== LDBPK_161500 (Uncharacterized protein), Leishmania donovani ==

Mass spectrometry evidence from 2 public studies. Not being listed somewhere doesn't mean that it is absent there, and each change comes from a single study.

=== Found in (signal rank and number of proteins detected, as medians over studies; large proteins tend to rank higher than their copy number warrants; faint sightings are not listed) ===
cultured cells	no. 400 of 5800 (2 studies, 330 to 470)
axenic amastigotes	no. 480 of 2500 (1 study)

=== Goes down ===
48 h putrescine starvation vs putrescine-supplemented 0 h [Leishmania donovani ornithine decarboxylase deletion (del-odc) promastigotes]: 1.4x (n=3)